Heterogeneous nuclear ribonucleoprotein K (Hnrnpk) in Rattus norvegicus

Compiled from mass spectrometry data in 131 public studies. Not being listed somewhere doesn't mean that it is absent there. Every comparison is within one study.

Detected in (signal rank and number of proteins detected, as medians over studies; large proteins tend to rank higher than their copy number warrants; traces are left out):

  heart primordium — #25 of 7200 (1 study)
  thymus — #25 of 3800 (1 study)
  primitive heart tube — #39 of 7100 (1 study)
  INS-1 cells — #40 of 5000 (1 study)
  INS-1E cells — #60 of 6300 (2 studies, 55 to 66)
  INS-1 832/13 cells — #45 of 3200 (1 study)
  ovary — #43 of 2400 (1 study)
  spleen — #57 of 2600 (1 study)
  cortical neurons — #76 of 3300 (2 studies, 59 to 94)
  atrial cardiomyocytes — #88 of 4400 (1 study)
  oligodendrocyte precursor cells — #79 of 3400 (1 study)
  cultured neuronal cells — #110 of 6300 (1 study)
  testis — #82 of 3000 (4 studies, 51 to 100)
  lung — #110 of 5100 (3 studies, 98 to 360)
  astrocytes — #84 of 2200 (2 studies, 78 to 89)
  submandibular gland — #120 of 4700 (1 study)
  PC12 cells — #110 of 3600 (3 studies, 80 to 130)
  RCS cells — #110 of 3400 (1 study)
  visual cortex — #88 of 1900 (1 study)
  C6 cells — #66 of 1100 (2 studies, 58 to 73)
  retina — #50 of 520 (2 studies, 45 to 54)
  R28 cells — #150 of 4200 (1 study)
  cardiomyocytes — #130 of 3500 (4 studies, 79 to 270)
  ependymal cells — #79 of 1100 (1 study)
  cardiac fibroblasts — #130 of 2800 (1 study)
  bone marrow mesenchymal stromal cells — #220 of 7300 (1 study)
  neurointermediate lobe of pituitary — #220 of 7400 (2 studies, 200 to 240)
  medial amygdala — #180 of 4500 (1 study)
  cerebellum molecular layer — #190 of 5100 (1 study)
  prostate — #170 of 3900 (1 study)
  NR8383 cells — #180 of 3700 (2 studies, 140 to 220)
  colon — #130 of 1800 (1 study)
  cardiomyocyte-neuron co-culture — #170 of 2500 (1 study)
  left atrium — #260 of 5600 (1 study)
  right atrium — #260 of 5700 (1 study)
  spinal dorsal horn — #140 of 1700 (1 study)
  cerebellar white matter — #250 of 4900 (1 study)
  heart ventricle — #180 of 2100 (1 study)
  medial prefrontal cortex — #280 of 4500 (1 study)
  brain — #240 of 3000 (8 studies, middle half 200 to 260)
  left ventricle — #320 of 5400 (1 study)
  periodontal ligament — #63 of 190 (1 study)
  kidney — #290 of 4000 (6 studies, 180 to 500)
  nucleus accumbens — #360 of 5900 (2 studies, 290 to 430)
  cochlea — #220 of 2000 (1 study)
  hippocampus — #310 of 4000 (11 studies, middle half 260 to 380)
  liver microtissues — #160 of 880 (1 study)
  neocortex — #320 of 3300 (1 study)
  right ventricle — #320 of 3200 (2 studies, 310 to 320)
  bronchoalveolar lavage fluid — #120 of 470 (1 study)
  glomerulus — #440 of 6200 (1 study)
  skin — #160 of 780 (1 study)
  trigeminal ganglion — #410 of 4800 (1 study)
  NR8383 macrophages — #220 of 1300 (1 study)
  frontal cortex — #490 of 5800 (2 studies, 350 to 640)
  cerebral cortex — #410 of 3900 (1 study)
  spermatocytes — #430 of 4300 (1 study)
  spermatids — #430 of 4200 (1 study)
  liver — #380 of 3300 (13 studies, middle half 310 to 520)
  skeletal muscle — #340 of 2600 (2 studies, 270 to 410)
  spinal cord — #540 of 5500 (4 studies, 290 to 1100)
  kidney tubules — #610 of 5900 (1 study)
  heart left ventricle — #480 of 3300 (5 studies, 380 to 590)
  Sertoli cells — #560 of 4400 (1 study)
  heart — #390 of 2100 (13 studies, middle half 320 to 480)
  lateral septum — #570 of 3800 (1 study)
  biotube graft — #380 of 1600 (1 study)
  primary hepatocytes — #490 of 2200 (1 study)
  muscle — #410 of 1400 (1 study)
  cerebrospinal fluid — #440 of 990 (1 study)
  plantaris muscle — #540 of 1100 (1 study)

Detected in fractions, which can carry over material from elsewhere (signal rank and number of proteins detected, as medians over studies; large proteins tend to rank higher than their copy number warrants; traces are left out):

  INS-1E cells, nucleus — #25 of 9300 (1 study)
  INS-1E cells, membranes — #47 of 9300 (1 study)
  forebrain, nucleus — #32 of 850 (1 study)
  adrenal cortex, extracellular matrix — #17 of 170 (1 study)
  cardiomyocytes, membranes and myofilaments — #51 of 1500 (1 study)
  L6 myoblasts, membranes — #150 of 6200 (1 study)
  INS-1E cells, cytoplasm — #210 of 6800 (1 study)
  cultured neuronal cells, culture medium — #150 of 2900 (1 study)
  cultured neurons, membranes — #150 of 2300 (1 study)
  BxPC-3 cells, extracellular vesicles (Homo sapiens with Rattus norvegicus) — #110 of 960 (1 study)
  liver, microsomes — #300 of 5400 (1 study)
  spermatids, manchette — #170 of 1700 (1 study)
  PC12 cells, culture medium — #190 of 1600 (2 studies, 110 to 260)
  C6 cells, culture medium — #150 of 630 (1 study)
  outer renal cortex, depleted of abundant proteins — #240 of 1500 (1 study)
  NR8383 cells, culture medium — #180 of 780 (1 study)
  prefrontal cortex, cytosol — #240 of 1200 (2 studies)
  juxtamedullary renal cortex, depleted of abundant proteins — #320 of 1500 (1 study)
  prefrontal cortex, synaptosomes — #370 of 1800 (1 study)
  hippocampus, synaptoneurosomes — #560 of 3800 (1 study)
  striatum, membranes — #440 of 2400 (1 study)
  hippocampus, synaptosomes — #440 of 2100 (1 study)
  right ventricle, mitochondria — #660 of 2500 (1 study)
  frontal cortex, synaptosomes — #1400 of 6700 (1 study)

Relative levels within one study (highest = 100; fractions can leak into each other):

  spleen 100, testis 83, lung 65, kidney 51, down to skeletal muscle 21
  testis 100, lung 58, kidney 54, skeletal muscle 31
  fractions of INS-1E cells: nucleus 100, membranes 26, whole 26, cytoplasm 12

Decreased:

  morphine (10 mg/kg daily, 10 days) vs saline control [liver microsomal fraction of adult male Wistar rats]: 1.6x (n=3)

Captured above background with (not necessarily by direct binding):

  AKAP2 immunoprecipitation vs control IgG [anti-AKAP2 immunoprecipitations from primary rat cardiac fibroblasts]: 2.2x (n=3)
  biotinylated (+H2O2) vs non-activated (-H2O2) Cavβ2b-APEX2 pull-down [streptavidin pull-downs from adult rat cardiomyocytes expressing Cavβ2b-V5-APEX2, treated with biotin-phenol]: quantified only in with H2O2 (n=3)

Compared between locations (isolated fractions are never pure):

  outer fraction vs inner fraction [decellularized extracellular matrix from adult Sprague-Dawley rat adrenal cortex]: 1.6x lower (n=6)
  synaptic vesicle fraction vs synaptosome fraction [Rattus norvegicus brain]: 1.8x lower (n=3)
  cytoplasm vs total lysate [Rattus norvegicus INS-1E cells]: 2.9x lower (n=3)
  nucleus vs total lysate [Rattus norvegicus INS-1E cells]: 3.6x higher (n=3)
  skeletal muscle vs liver, both fresh frozen [Rattus norvegicus]: 1.8x lower (n=4)
  leg muscle vs kidney [Rattus norvegicus]: 1.6x lower (n=4)
  testis vs liver, both fresh frozen [Rattus norvegicus]: 2.4x higher (n=4)
  testis vs kidney [Rattus norvegicus]: 1.9x higher (n=4)
  testis vs liver [Rattus norvegicus]: 2x higher (n=3)

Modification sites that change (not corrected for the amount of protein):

  S284 phosphorylation (P61980): hyperosmotic stress vs untreated [differentiated rat L6 myotubes]: 1.5x higher (n=3)
  S379 phosphorylation (P61980): aripiprazole vs untreated [differentiated rat L6 myotubes]: 2x higher (n=4)
  S379 phosphorylation (P61980): hyperosmotic stress vs untreated [differentiated rat L6 myotubes]: 5x higher (n=3)